prdE, Proline reductase PrdE in Clostridioides difficile

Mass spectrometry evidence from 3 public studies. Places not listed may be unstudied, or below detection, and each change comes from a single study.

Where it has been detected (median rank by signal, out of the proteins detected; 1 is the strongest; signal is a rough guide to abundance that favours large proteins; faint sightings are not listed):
• cultured cells	no. 450 of 1100 (1 study)
• cultured cells (Clostridioides difficile with Agathobacter rectalis)	no. 1200 of 1700 (1 study)

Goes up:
• Clostridioides difficile 630 grown anaerobically in mGAM medium; co-culture with Agathobacter rectalis vs mono-culture: 3x (n=4)

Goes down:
• spores of Clostridioides difficile 630 vs vegetative cells of Clostridioides difficile 630 grown in culture; spores vs vegetative cells: 3x (n=3)